## Phage shock protein B (pspB), Escherichia coli [P0AFM9]

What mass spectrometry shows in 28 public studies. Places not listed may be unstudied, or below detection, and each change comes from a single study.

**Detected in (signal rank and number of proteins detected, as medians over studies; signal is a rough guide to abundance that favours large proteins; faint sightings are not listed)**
- cultured cells (Escherichia coli with Piromyces finnis) [no. 800 of 1600 (1 study)]
- cultured cells [no. 1200 of 2000 (19 studies, middle half 840 to 1300)]
- cultured cells (Escherichia coli with Escherichia virus T7) [no. 1600 of 2700 (1 study)]

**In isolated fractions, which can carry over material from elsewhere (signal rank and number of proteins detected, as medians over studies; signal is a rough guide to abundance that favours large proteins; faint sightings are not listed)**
- cultured cells, insoluble fraction [no. 360 of 2200 (1 study)]
- cultured cells, soluble fraction [no. 580 of 2100 (1 study)]

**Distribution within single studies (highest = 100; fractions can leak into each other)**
- fractions of cultured cells: Tris/Triton X-100-soluble fraction 100

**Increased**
- Escherichia coli BW25113 cultures | CP4-57 prophage deletion vs wild type, mid-log in LB | 1.8× (n=3)
- Escherichia coli BW25113 cultures | ssrA deletion vs wild type, mid-log in LB | 1.7× (n=3)
- Escherichia coli BW25113 cultures carrying the pMW118 vector | CP4-57 prophage deletion vs wild type, both with pMW118 vector | 1.6× (n=3)
- Escherichia coli MG1655 cultures | CP4-57 prophage deletion vs wild type, mid-log in LB | 1.6× (n=3)
- Escherichia coli MG1655 cultures | ssrA deletion vs wild type, mid-log in LB | 1.8× (n=3)
- Escherichia coli K-12 cells | editing-deficient IleRS vs wild-type IleRS, both with clpB deletion and valine added | 2.2× (n=4)
- Escherichia coli K-12 cells | editing-deficient IleRS vs wild-type IleRS, both with clpB deletion and norvaline added | 1.8× (n=4)
- Escherichia coli K-12 cells | valine added vs no addition, editing-deficient IleRS with clpB deletion | 1.6× (n=4)
- Escherichia coli K-12 cells | valine added vs no addition, editing-deficient IleRS | 1.6× (n=4)
- Escherichia coli W3110 Δrha cells carrying a rhamnose-inducible expression vector, grown in LB | periplasmic hGH production (DsbA signal peptide) vs empty vector | 63× (n=3)
- Escherichia coli W3110 Δrha cells carrying a rhamnose-inducible expression vector, grown in LB | periplasmic hGH production (Hbp signal peptide) vs empty vector | 9.9× (n=3)
- Escherichia coli W3110 Δrha cells carrying a rhamnose-inducible expression vector, grown in LB | periplasmic hGH production (OmpA signal peptide) vs empty vector | 100× (n=3)
- Escherichia coli W3110 Δrha cells carrying a rhamnose-inducible expression vector, grown in LB | periplasmic hGH production (PhoA signal peptide) vs empty vector | 6× (n=3)
- extraintestinal pathogenic Escherichia coli strain UTI89 grown in LB to mid-log phase | miaA deletion vs wild type | 1.5× (n=3)
- Escherichia coli MG1655 cultures grown to mid-log phase | relA spoT double mutant vs wild type | 2.3× (n=3)
- Escherichia coli ATCC 25922 grown to early stationary phase in Mueller-Hinton broth | nitroxoline-resistant mutant M1 vs wild type | 1.7× (n=4)
- Escherichia coli ATCC 25922 grown to early stationary phase in Mueller-Hinton broth | nitroxoline-resistant mutant M7 vs wild type | 2.2× (n=4)
- Escherichia coli ATCC 25922 grown to early stationary phase in Mueller-Hinton broth | nitroxoline-resistant mutant M10 vs wild type | 3.3× (n=4)
- Escherichia coli clinical isolate 1 cultured to early stationary phase | cystobactamid-resistant mutant vs wild type | 2.1× (n=4)
- Escherichia coli BW25113 cells grown anaerobically in LB with nitrate | mnmA deletion vs wild type | 2.1× (n=3)
- engineered formatotrophic Escherichia coli K4 strains carrying the mevalonate pathway plasmid | evolved K4Me1 vs K4e parental strain, during mevalonate production | 4.2× (n=4)
- engineered formatotrophic Escherichia coli K4 strains carrying the mevalonate pathway plasmid | evolved K4Me2 vs K4e parental strain, during mevalonate production | 5.8× (n=4)
- soluble fraction of E. coli delta metC cells grown in minimal medium to stationary phase | Resc4 expression vs natural metC expression | 9.4× (n=3)

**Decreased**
- Escherichia coli K-12 MG1655 cultures | lon E240K suppressor vs rnpA49 parent, both at 40 C | 1.4× (n=2)
- Escherichia coli K-12 MG1655 cultures | 5x rnpA49 amplification vs rnpA49 parent, both at 40 C | 1.7× (n=2)
- engineered fermentation-deficient Escherichia coli CM15 strain expressing the rBOX fatty-alcohol pathway, grown on glucose in M9 medium | evolved clones after 18 rounds of adaptive evolution vs starting unevolved strain | 5.5× (n=3)

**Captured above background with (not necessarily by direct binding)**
- TALON pull-downs of membrane extracts from Escherichia coli BL21 cells overexpressing SecYEG | His-tagged SecYEG pull-down vs untagged SecYEG control, without cross-linking | 6.8× (n=4)

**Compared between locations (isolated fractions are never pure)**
- Escherichia coli K-12 MG1655 cells grown in LB to early stationary phase | Tris/Triton X-100-soluble fraction vs Tris-soluble fraction | quantified only in Triton-soluble (n=3)